# Arabidopsis thaliana AK3 Aspartokinase 3, chloroplastic

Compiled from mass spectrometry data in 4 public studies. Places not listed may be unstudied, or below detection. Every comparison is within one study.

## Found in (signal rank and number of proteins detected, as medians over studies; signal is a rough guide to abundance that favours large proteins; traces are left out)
• seedling — no. 3600 of 6100 (1 study)
• root — no. 3600 of 5500 (2 studies, 2600 to 4500)

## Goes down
• pNHP1 line vs wild type — leaves of 28-day-old Arabidopsis thaliana plants — 1.7× (n=3)